Protein abundance in Trypanosoma cruzi CL Brener epimastigotes [1-178 of 7512]

Epimastigotes are the dividing form of the Chagas disease parasite Trypanosoma cruzi that lives in the gut of the triatomine insect vector, and they are grown axenically in culture. Whole parasites of the CL Brener clone were lysed and digested, and their proteins were measured by label-free data-independent acquisition. The samples come from a study that aims to isolate slow-growing or dormant 'persister' parasites.

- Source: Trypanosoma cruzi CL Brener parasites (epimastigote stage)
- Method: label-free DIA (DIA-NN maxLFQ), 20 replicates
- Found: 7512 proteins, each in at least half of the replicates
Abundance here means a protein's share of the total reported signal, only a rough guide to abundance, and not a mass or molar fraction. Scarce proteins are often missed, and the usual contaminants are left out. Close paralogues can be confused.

{"Rank": 1, "Gene name": "Tc00.1047053506563.40", "Name": "Tubulin beta chain", "Amount (ppm)": 29000}
{"Rank": 2, "Gene name": "Tc00.1047053508461.80", "Name": "Prostaglandin F2alpha synthase", "Amount (ppm)": 24000}
{"Rank": 3, "Gene name": "Tc00.1047053511211.160", "Name": "Heat shock protein 70 (HSP70), putative", "Amount (ppm)": 20000}
{"Rank": 4, "Gene name": "Tc00.1047053511635.20", "Name": "Histone H2B", "Amount (ppm)": 16000}
{"Rank": 5, "Gene name": "Tc00.1047053511369.10", "Name": "Elongation factor 1-alpha", "Amount (ppm)": 16000}
{"Rank": 6, "Gene name": "Tc00.1047053411235.9", "Name": "Tubulin alpha chain", "Amount (ppm)": 15000}
{"Rank": 7, "Gene name": "Tc00.1047053507941.150", "Name": "Histone H4", "Amount (ppm)": 12000}
{"Rank": 8, "Gene name": "Tc00.1047053510099.120", "Name": "D-isomer specific 2-hydroxyacid dehydrogenase-protein, putative", "Amount (ppm)": 12000}
{"Rank": 9, "Gene name": "Tc00.1047053510963.90", "Name": "Elongation factor 2, putative", "Amount (ppm)": 11000}
{"Rank": 10, "Gene name": "Tc00.1047053510837.20", "Name": "Glutamamyl carboxypeptidase, putative", "Amount (ppm)": 10000}
{"Rank": 11, "Gene name": "Tc00.1047053507713.30", "Name": "Heat shock protein 85, putative", "Amount (ppm)": 10000}
{"Rank": 12, "Gene name": "Tc00.1047053508321.21", "Name": "Histone H2A", "Amount (ppm)": 7400}
{"Rank": 13, "Gene name": "Tc00.1047053508413.68", "Name": "Kinetoplastid membrane protein KMP-11", "Amount (ppm)": 7100}
{"Rank": 14, "Gene name": "Tc00.1047053508111.30", "Name": "Glutamate dehydrogenase", "Amount (ppm)": 6900}
{"Rank": 15, "Gene name": "Tc00.1047053507883.109", "Name": "Malate dehydrogenase", "Amount (ppm)": 6800}
{"Rank": 16, "Gene name": "Tc00.1047053510187.30", "Name": "Tyrosine aminotransferase", "Amount (ppm)": 6600}
{"Rank": 17, "Gene name": "Tc00.1047053507601.150", "Name": "Histone H4", "Amount (ppm)": 6600}
{"Rank": 18, "Gene name": "Tc00.1047053506201.39", "Name": "25 kDa translation elongation factor 1-beta, putative", "Amount (ppm)": 5900}
{"Rank": 19, "Gene name": "Tc00.1047053507259.10", "Name": "thioredoxin-dependent peroxiredoxin", "Amount (ppm)": 5700}
{"Rank": 20, "Gene name": "Tc00.1047053506925.300", "Name": "Peptidyl-prolyl cis-trans isomerase", "Amount (ppm)": 5700}
{"Rank": 21, "Gene name": "Tc00.1047053508693.50", "Name": "Amidinotransferase", "Amount (ppm)": 5400}
{"Rank": 22, "Gene name": "Tc00.1047053505985.9", "Name": "Calpain cysteine peptidase, putative", "Amount (ppm)": 5400}
{"Rank": 23, "Gene name": "Tc00.1047053511211.170", "Name": "Heat shock protein 70 (HSP70), putative", "Amount (ppm)": 5200}
{"Rank": 24, "Gene name": "Tc00.1047053507015.10", "Name": "Retrotransposon hot spot (RHS) protein, putative", "Amount (ppm)": 5200}
{"Rank": 25, "Gene name": "Tc00.1047053506925.120", "Name": "Eukaryotic translation initiation factor 5A", "Amount (ppm)": 4700}
{"Rank": 26, "Gene name": "Tc00.1047053508741.170", "Name": "Glycerate kinase", "Amount (ppm)": 4400}
{"Rank": 27, "Gene name": "Tc00.1047053509105.70", "Name": "Thiol-dependent reductase 1, putative", "Amount (ppm)": 4400}
{"Rank": 28, "Gene name": "Tc00.1047053507891.29", "Name": "Flagellar calcium-binding protein, putative", "Amount (ppm)": 4200}
{"Rank": 29, "Gene name": "Tc00.1047053504163.30", "Name": "Small ribosomal subunit protein uS4", "Amount (ppm)": 4100}
{"Rank": 30, "Gene name": "Tc00.1047053510669.20", "Name": "Gim5A protein, putative", "Amount (ppm)": 3400}
{"Rank": 31, "Gene name": "Tc00.1047053510945.70", "Name": "aspartate transaminase", "Amount (ppm)": 3400}
{"Rank": 32, "Gene name": "Tc00.1047053510301.20", "Name": "Fructose-bisphosphate aldolase", "Amount (ppm)": 3300}
{"Rank": 33, "Gene name": "Tc00.1047053510877.40", "Name": "DNA/RNA-binding protein Alba-like domain-containing protein", "Amount (ppm)": 3200}
{"Rank": 34, "Gene name": "Tc00.1047053507029.30", "Name": "Heat shock 70 kDa protein, mitochondrial, putative", "Amount (ppm)": 3200}
{"Rank": 35, "Gene name": "Tc00.1047053510029.70", "Name": "40S ribosomal protein S13, putative", "Amount (ppm)": 3000}
{"Rank": 36, "Gene name": "Tc00.1047053505683.10", "Name": "Methyltransferase", "Amount (ppm)": 3000}
{"Rank": 37, "Gene name": "Tc00.1047053506983.39", "Name": "Calpain-like cysteine peptidase, putative", "Amount (ppm)": 2900}
{"Rank": 38, "Gene name": "Tc00.1047053511229.50", "Name": "Adenosylhomocysteinase", "Amount (ppm)": 2900}
{"Rank": 39, "Gene name": "Tc00.1047053509003.30", "Name": "Calpain-like cysteine peptidase, putative", "Amount (ppm)": 2900}
{"Rank": 40, "Gene name": "Tc00.1047053508707.200", "Name": "Nucleoside diphosphate kinase", "Amount (ppm)": 2900}
{"Rank": 41, "Gene name": "Tc00.1047053511903.40", "Name": "Hydroxymethylglutaryl-coenzyme A synthase N-terminal domain-containing protein", "Amount (ppm)": 2900}
{"Rank": 42, "Gene name": "Tc00.1047053506977.60", "Name": "MICOS complex subunit MIC10", "Amount (ppm)": 2800}
{"Rank": 43, "Gene name": "Tc00.1047053508741.229", "Name": "Mitochondrial outer membrane protein porin", "Amount (ppm)": 2800}
{"Rank": 44, "Gene name": "Tc00.1047053511385.30", "Name": "H(+)-exporting diphosphatase", "Amount (ppm)": 2800}
{"Rank": 45, "Gene name": "Tc00.1047053510101.140", "Name": "Pyruvate, phosphate dikinase", "Amount (ppm)": 2700}
{"Rank": 46, "Gene name": "Tc00.1047053507519.110", "Name": "60S ribosomal protein L7, putative", "Amount (ppm)": 2700}
{"Rank": 47, "Gene name": "Tc00.1047053510395.10", "Name": "ATP synthase, alpha chain, mitochondrial, putative", "Amount (ppm)": 2700}
{"Rank": 48, "Gene name": "Tc00.1047053511287.49", "Name": "9,11-endoperoxide prostaglandin H2 reductase", "Amount (ppm)": 2700}
{"Rank": 49, "Gene name": "Tc00.1047053507641.290", "Name": "Chaperonin HSP60, mitochondrial", "Amount (ppm)": 2600}
{"Rank": 50, "Gene name": "Tc00.1047053506401.320", "Name": "60S ribosomal protein L7a", "Amount (ppm)": 2600}
{"Rank": 51, "Gene name": "Tc00.1047053508461.140", "Name": "Polyadenylate-binding protein", "Amount (ppm)": 2600}
{"Rank": 52, "Gene name": "Tc00.1047053511293.69", "Name": "malate dehydrogenase", "Amount (ppm)": 2600}
{"Rank": 53, "Gene name": "Tc00.1047053509233.180", "Name": "ATP synthase subunit beta", "Amount (ppm)": 2600}
{"Rank": 54, "Gene name": "Tc00.1047053511573.58", "Name": "Nucleolar protein 56", "Amount (ppm)": 2500}
{"Rank": 55, "Gene name": "Tc00.1047053509997.30", "Name": "Tryparedoxin, putative", "Amount (ppm)": 2500}
{"Rank": 56, "Gene name": "Tc00.1047053506211.160", "Name": "ADP/ATP translocase", "Amount (ppm)": 2500}
{"Rank": 57, "Gene name": "Tc00.1047053511211.120", "Name": "Activated protein kinase C receptor homolog", "Amount (ppm)": 2500}
{"Rank": 58, "Gene name": "Tc00.1047053508959.4", "Name": "Cytochrome c, putative", "Amount (ppm)": 2500}
{"Rank": 59, "Gene name": "Tc00.1047053506247.220", "Name": "Histidine ammonia-lyase", "Amount (ppm)": 2500}
{"Rank": 60, "Gene name": "Tc00.1047053506963.10", "Name": "Ribosomal protein", "Amount (ppm)": 2400}
{"Rank": 61, "Gene name": "Tc00.1047053503483.9", "Name": "Retrotransposon hot spot (RHS) protein, putative", "Amount (ppm)": 2300}
{"Rank": 62, "Gene name": "Tc00.1047053510163.20", "Name": "Elongation factor 1-gamma (EF-1-gamma), putative", "Amount (ppm)": 2300}
{"Rank": 63, "Gene name": "Tc00.1047053507673.20", "Name": "60S ribosomal protein L13a, putative", "Amount (ppm)": 2300}
{"Rank": 64, "Gene name": "Tc00.1047053509499.14", "Name": "thioredoxin-dependent peroxiredoxin", "Amount (ppm)": 2300}
{"Rank": 65, "Gene name": "Tc00.1047053506559.470", "Name": "Ribosomal protein L35A, putative", "Amount (ppm)": 2300}
{"Rank": 66, "Gene name": "Tc00.1047053506861.30", "Name": "40S ribosomal protein L14, putative", "Amount (ppm)": 2200}
{"Rank": 67, "Gene name": "Tc00.1047053507993.70", "Name": "Uncharacterized protein", "Amount (ppm)": 2200}
{"Rank": 68, "Gene name": "Tc00.1047053510241.50", "Name": "60S ribosomal protein L10, putative", "Amount (ppm)": 2200}
{"Rank": 69, "Gene name": "Tc00.1047053503635.59", "Name": "Small ribosomal subunit protein eS1A", "Amount (ppm)": 2200}
{"Rank": 70, "Gene name": "Tc00.1047053506337.180", "Name": "TPR-repeat protein", "Amount (ppm)": 2100}
{"Rank": 71, "Gene name": "Tc00.1047053511727.290", "Name": "RNA-binding protein, putative", "Amount (ppm)": 2100}
{"Rank": 72, "Gene name": "Tc00.1047053511391.120", "Name": "Glutamamyl carboxypeptidase, putative", "Amount (ppm)": 2100}
{"Rank": 73, "Gene name": "Tc00.1047053509445.39", "Name": "Glutamate dehydrogenase, putative", "Amount (ppm)": 2100}
{"Rank": 74, "Gene name": "Tc00.1047053509551.70", "Name": "CS domain-containing protein", "Amount (ppm)": 2100}
{"Rank": 75, "Gene name": "Tc00.1047053509617.20", "Name": "Paraflagellar rod protein 3, putative", "Amount (ppm)": 2100}
{"Rank": 76, "Gene name": "Tc00.1047053507681.20", "Name": "Succinate--CoA ligase [ADP-forming] subunit beta, mitochondrial", "Amount (ppm)": 2100}
{"Rank": 77, "Gene name": "Tc00.1047053506435.450", "Name": "Nucleotide exchange factor Fes1 domain-containing protein", "Amount (ppm)": 2000}
{"Rank": 78, "Gene name": "Tc00.1047053510247.10", "Name": "R27-2 protein, putative", "Amount (ppm)": 2000}
{"Rank": 79, "Gene name": "Tc00.1047053509631.140", "Name": "Flagellar attachment zone protein 1", "Amount (ppm)": 2000}
{"Rank": 80, "Gene name": "Tc00.1047053511585.190", "Name": "Probable eukaryotic initiation factor 4A", "Amount (ppm)": 2000}
{"Rank": 81, "Gene name": "Tc00.1047053510661.250", "Name": "plant cystathionine gamma-synthase", "Amount (ppm)": 1900}
{"Rank": 82, "Gene name": "Tc00.1047053509215.40", "Name": "Peptidyl-prolyl cis-trans isomerase", "Amount (ppm)": 1900}
{"Rank": 83, "Gene name": "Tc00.1047053510143.24", "Name": "Hsc70-interacting protein (Hip), putative", "Amount (ppm)": 1900}
{"Rank": 84, "Gene name": "Tc00.1047053511715.10", "Name": "Superoxide dismutase", "Amount (ppm)": 1800}
{"Rank": 85, "Gene name": "Tc00.1047053507689.30", "Name": "Glutamamyl carboxypeptidase, putative", "Amount (ppm)": 1800}
{"Rank": 86, "Gene name": "Tc00.1047053509001.40", "Name": "Calpain-like cysteine peptidase, putative", "Amount (ppm)": 1800}
{"Rank": 87, "Gene name": "Tc00.1047053506367.30", "Name": "acireductone dioxygenase (Fe(2+)-requiring)", "Amount (ppm)": 1800}
{"Rank": 88, "Gene name": "Tc00.1047053509335.10", "Name": "Retrotransposon hot spot (RHS) protein, putative", "Amount (ppm)": 1800}
{"Rank": 89, "Gene name": "Tc00.1047053504021.109", "Name": "40S ribosomal protein S3", "Amount (ppm)": 1800}
{"Rank": 90, "Gene name": "Tc00.1047053507513.60", "Name": "40S ribosomal protein S16, putative", "Amount (ppm)": 1700}
{"Rank": 91, "Gene name": "Tc00.1047053510425.19", "Name": "Small ribosomal subunit protein uS2", "Amount (ppm)": 1700}
{"Rank": 92, "Gene name": "Tc00.1047053506297.330", "Name": "40S ribosomal protein S15a, putative", "Amount (ppm)": 1700}
{"Rank": 93, "Gene name": "Tc00.1047053506963.20", "Name": "60S ribosomal protein L34, putative", "Amount (ppm)": 1700}
{"Rank": 94, "Gene name": "Tc00.1047053508707.310", "Name": "Uncharacterized protein", "Amount (ppm)": 1700}
{"Rank": 95, "Gene name": "Tc00.1047053508177.110", "Name": "cystathionine beta-synthase", "Amount (ppm)": 1700}
{"Rank": 96, "Gene name": "Tc00.1047053507547.90", "Name": "phosphoenolpyruvate carboxykinase (ATP)", "Amount (ppm)": 1700}
{"Rank": 97, "Gene name": "Tc00.1047053508799.240", "Name": "Aminopeptidase, putative", "Amount (ppm)": 1600}
{"Rank": 98, "Gene name": "Tc00.1047053508323.100", "Name": "I/6 autoantigen, putative", "Amount (ppm)": 1600}
{"Rank": 99, "Gene name": "Tc00.1047053511627.110", "Name": "Heat shock protein DnaJ, putative", "Amount (ppm)": 1600}
{"Rank": 100, "Gene name": "Tc00.1047053506529.360", "Name": "Cytochrome C oxidase subunit IV, putative", "Amount (ppm)": 1600}
{"Rank": 101, "Gene name": "Tc00.1047053509683.117", "Name": "40S ribosomal protein S4", "Amount (ppm)": 1500}
{"Rank": 102, "Gene name": "Tc00.1047053509011.40", "Name": "Calreticulin", "Amount (ppm)": 1500}
{"Rank": 103, "Gene name": "Tc00.1047053511215.119", "Name": "69 kDa paraflagellar rod protein, putative", "Amount (ppm)": 1500}
{"Rank": 104, "Gene name": "Tc00.1047053510889.221", "Name": "Glucose-6-phosphate isomerase", "Amount (ppm)": 1500}
{"Rank": 105, "Gene name": "Tc00.1047053508479.340", "Name": "Succinate--CoA ligase [ADP-forming] subunit alpha, mitochondrial", "Amount (ppm)": 1500}
{"Rank": 106, "Gene name": "Tc00.1047053510091.80", "Name": "Pyruvate dehydrogenase E1 component subunit beta", "Amount (ppm)": 1500}
{"Rank": 107, "Gene name": "Tc00.1047053504013.100", "Name": "Ribosomal protein S19, putative", "Amount (ppm)": 1500}
{"Rank": 108, "Gene name": "Tc00.1047053506559.410", "Name": "Aminotransferase class IV", "Amount (ppm)": 1500}
{"Rank": 109, "Gene name": "Tc00.1047053510437.40", "Name": "Malate dehydrogenase", "Amount (ppm)": 1500}
{"Rank": 110, "Gene name": "Tc00.1047053507611.370", "Name": "Protein disulfide-isomerase", "Amount (ppm)": 1500}
{"Rank": 111, "Gene name": "Tc00.1047053505843.10", "Name": "Glutamate dehydrogenase, putative", "Amount (ppm)": 1500}
{"Rank": 112, "Gene name": "Tc00.1047053511181.50", "Name": "Mitochondrial processing peptidase, beta subunit, putative", "Amount (ppm)": 1500}
{"Rank": 113, "Gene name": "Tc00.1047053503419.30", "Name": "Thiol-dependent reductase 1, putative", "Amount (ppm)": 1500}
{"Rank": 114, "Gene name": "Tc00.1047053507501.10", "Name": "Retrotransposon hot spot (RHS) protein, putative", "Amount (ppm)": 1500}
{"Rank": 115, "Gene name": "Tc00.1047053506957.90", "Name": "60S ribosomal protein L18a", "Amount (ppm)": 1400}
{"Rank": 116, "Gene name": "Tc00.1047053511419.40", "Name": "Phosphoglycerate kinase", "Amount (ppm)": 1400}
{"Rank": 117, "Gene name": "Tc00.1047053506945.160", "Name": "S-adenosylmethionine synthase", "Amount (ppm)": 1400}
{"Rank": 118, "Gene name": "Tc00.1047053504045.110", "Name": "urocanate hydratase", "Amount (ppm)": 1400}
{"Rank": 119, "Gene name": "Tc00.1047053505183.30", "Name": "Malic enzyme", "Amount (ppm)": 1400}
{"Rank": 120, "Gene name": "Tc00.1047053510761.14", "Name": "60S ribosomal protein L26, putative", "Amount (ppm)": 1400}
{"Rank": 121, "Gene name": "Tc00.1047053506207.50", "Name": "IgE-dependent histamine-releasing factor, putative", "Amount (ppm)": 1400}
{"Rank": 122, "Gene name": "Tc00.1047053510535.100", "Name": "Cysteine peptidase C (CPC), putative", "Amount (ppm)": 1400}
{"Rank": 123, "Gene name": "Tc00.1047053509695.170", "Name": "60S ribosomal protein L9, putative", "Amount (ppm)": 1400}
{"Rank": 124, "Gene name": "Tc00.1047053509569.100", "Name": "Nucleoside phosphorylase, putative", "Amount (ppm)": 1400}
{"Rank": 125, "Gene name": "Tc00.1047053510855.10", "Name": "peptide-methionine (S)-S-oxide reductase", "Amount (ppm)": 1400}
{"Rank": 126, "Gene name": "Tc00.1047053506755.260", "Name": "Mitochondrial RNA-binding protein 2, putative", "Amount (ppm)": 1400}
{"Rank": 127, "Gene name": "Tc00.1047053503539.30", "Name": "GTP-binding nuclear protein", "Amount (ppm)": 1400}
{"Rank": 128, "Gene name": "Tc00.1047053503855.20", "Name": "Spermidine synthase, putative", "Amount (ppm)": 1400}
{"Rank": 129, "Gene name": "Tc00.1047053504001.10", "Name": "DNA/RNA-binding protein Alba-like domain-containing protein", "Amount (ppm)": 1400}
{"Rank": 130, "Gene name": "Tc00.1047053506593.30", "Name": "40S ribosomal protein S7", "Amount (ppm)": 1300}
{"Rank": 131, "Gene name": "Tc00.1047053509139.10", "Name": "Glycerate kinase", "Amount (ppm)": 1300}
{"Rank": 132, "Gene name": "Tc00.1047053506441.20", "Name": "C2 domain-containing protein", "Amount (ppm)": 1300}
{"Rank": 133, "Gene name": "Tc00.1047053503861.10", "Name": "Retrotransposon hot spot (RHS) protein, putative", "Amount (ppm)": 1300}
{"Rank": 134, "Gene name": "Tc00.1047053504153.310", "Name": "Heat shock protein, putative", "Amount (ppm)": 1300}
{"Rank": 135, "Gene name": "Tc00.1047053503555.30", "Name": "Trypanothione reductase", "Amount (ppm)": 1300}
{"Rank": 136, "Gene name": "CYP51", "Name": "Sterol 14-alpha demethylase", "Amount (ppm)": 1300}
{"Rank": 137, "Gene name": "Tc00.1047053506263.10", "Name": "D-isomer specific 2-hydroxyacid dehydrogenase-protein, putative", "Amount (ppm)": 1300}
{"Rank": 138, "Gene name": "Tc00.1047053507167.20", "Name": "Retrotransposon hot spot (RHS) protein, putative", "Amount (ppm)": 1300}
{"Rank": 139, "Gene name": "Tc00.1047053507081.130", "Name": "HpcH/HpaI aldolase/citrate lyase domain-containing protein", "Amount (ppm)": 1300}
{"Rank": 140, "Gene name": "Tc00.1047053511545.20", "Name": "Ribosomal protein L27, putative", "Amount (ppm)": 1300}
{"Rank": 141, "Gene name": "Tc00.1047053506585.40", "Name": "Glucose-regulated protein 78, putative", "Amount (ppm)": 1200}
{"Rank": 142, "Gene name": "Tc00.1047053511239.110", "Name": "Thioredoxin domain-containing protein", "Amount (ppm)": 1200}
{"Rank": 143, "Gene name": "Tc00.1047053511821.179", "Name": "Flagellar attachment zone protein 1 conserved domain-containing protein", "Amount (ppm)": 1200}
{"Rank": 144, "Gene name": "Tc00.1047053511277.290", "Name": "Aconitate hydratase", "Amount (ppm)": 1200}
{"Rank": 145, "Gene name": "Tc00.1047053506213.120", "Name": "Probable eukaryotic initiation factor 4A", "Amount (ppm)": 1200}
{"Rank": 146, "Gene name": "Tc00.1047053506391.10", "Name": "Calmodulin", "Amount (ppm)": 1200}
{"Rank": 147, "Gene name": "Tc00.1047053510759.120", "Name": "Reiske iron-sulfur protein, putative", "Amount (ppm)": 1200}
{"Rank": 148, "Gene name": "Tc00.1047053509767.170", "Name": "Short-chain dehydrogenase", "Amount (ppm)": 1200}
{"Rank": 149, "Gene name": "Tc00.1047053508209.140", "Name": "protein disulfide-isomerase", "Amount (ppm)": 1200}
{"Rank": 150, "Gene name": "Tc00.1047053506529.508", "Name": "Glucose-6-phosphate isomerase", "Amount (ppm)": 1200}
{"Rank": 151, "Gene name": "Tc00.1047053503849.60", "Name": "fumarate reductase (NADH)", "Amount (ppm)": 1200}
{"Rank": 152, "Gene name": "Tc00.1047053505763.19", "Name": "Plasma membrane ATPase", "Amount (ppm)": 1200}
{"Rank": 153, "Gene name": "Tc00.1047053503477.20", "Name": "Transaldolase", "Amount (ppm)": 1200}
{"Rank": 154, "Gene name": "Tc00.1047053511025.110", "Name": "Dihydrolipoyl dehydrogenase", "Amount (ppm)": 1200}
{"Rank": 155, "Gene name": "Tc00.1047053511815.170", "Name": "Uncharacterized protein", "Amount (ppm)": 1100}
{"Rank": 156, "Gene name": "Tc00.1047053509203.40", "Name": "Glycosomal membrane protein, putative", "Amount (ppm)": 1100}
{"Rank": 157, "Gene name": "Tc00.1047053504423.30", "Name": "Flagellar attachment zone protein 1 conserved domain-containing protein", "Amount (ppm)": 1100}
{"Rank": 158, "Gene name": "Tc00.1047053507831.60", "Name": "Heat shock protein, putative", "Amount (ppm)": 1100}
{"Rank": 159, "Gene name": "Tc00.1047053506605.120", "Name": "Thioredoxin domain-containing protein", "Amount (ppm)": 1100}
{"Rank": 160, "Gene name": "RPL18", "Name": "Large ribosomal subunit protein eL18", "Amount (ppm)": 1100}
{"Rank": 161, "Gene name": "Tc00.1047053511049.40", "Name": "leucine--tRNA ligase", "Amount (ppm)": 1100}
{"Rank": 162, "Gene name": "Tc00.1047053508503.20", "Name": "Cytochrome c oxidase subunit V, putative", "Amount (ppm)": 1100}
{"Rank": 163, "Gene name": "Tc00.1047053511621.50", "Name": "RNA-binding protein, putative", "Amount (ppm)": 1100}
{"Rank": 164, "Gene name": "Tc00.1047053503935.20", "Name": "dihydrolipoyllysine-residue succinyltransferase", "Amount (ppm)": 1100}
{"Rank": 165, "Gene name": "Tc00.1047053506989.190", "Name": "Lipophosphoglycan biosynthetic protein, putative", "Amount (ppm)": 1100}
{"Rank": 166, "Gene name": "Tc00.1047053508555.60", "Name": "Cytoskeleton-associated protein CAP5.5, putative", "Amount (ppm)": 1100}
{"Rank": 167, "Gene name": "Tc00.1047053507251.20", "Name": "Ribosomal protein L21E (60S), putative", "Amount (ppm)": 1100}
{"Rank": 168, "Gene name": "Tc00.1047053510879.110", "Name": "Ribosomal protein L3, putative", "Amount (ppm)": 1100}
{"Rank": 169, "Gene name": "Tc00.1047053508999.190", "Name": "Calpain-like cysteine peptidase, putative", "Amount (ppm)": 1000}
{"Rank": 170, "Gene name": "Tc00.1047053506859.70", "Name": "RESC1/2 CYTH-like domain-containing protein", "Amount (ppm)": 1000}
{"Rank": 171, "Gene name": "Tc00.1047053508197.10", "Name": "Large ribosomal subunit protein uL5", "Amount (ppm)": 1000}
{"Rank": 172, "Gene name": "Tc00.1047053511367.360", "Name": "Elongation factor 1-alpha", "Amount (ppm)": 1000}
{"Rank": 173, "Gene name": "Tc00.1047053504181.10", "Name": "60S ribosomal protein L9, putative", "Amount (ppm)": 1000}
{"Rank": 174, "Gene name": "Tc00.1047053506411.10", "Name": "Thimet oligopeptidase, putative", "Amount (ppm)": 990}
{"Rank": 175, "Gene name": "Tc00.1047053506885.70", "Name": "Polyadenylate-binding protein", "Amount (ppm)": 980}
{"Rank": 176, "Gene name": "Tc00.1047053508461.490", "Name": "60S ribosomal protein L23, putative", "Amount (ppm)": 980}
{"Rank": 177, "Gene name": "Tc00.1047053503617.40", "Name": "ATPase alpha subunit, putative", "Amount (ppm)": 970}
{"Rank": 178, "Gene name": "Tc00.1047053509045.20", "Name": "Co-chaperone GrpE, putative", "Amount (ppm)": 970}

Cytoskeletal tubulins, translation elongation factors, chaperones and histones lead the list, as expected for a proliferating cell. Prostaglandin F2alpha synthase (the parasite's old yellow enzyme), tyrosine aminotransferase and glutamate dehydrogenase also rank high, which fits the amino-acid-based energy metabolism of the insect stage. Values are each protein's share of the total parasite protein signal, not absolute amounts.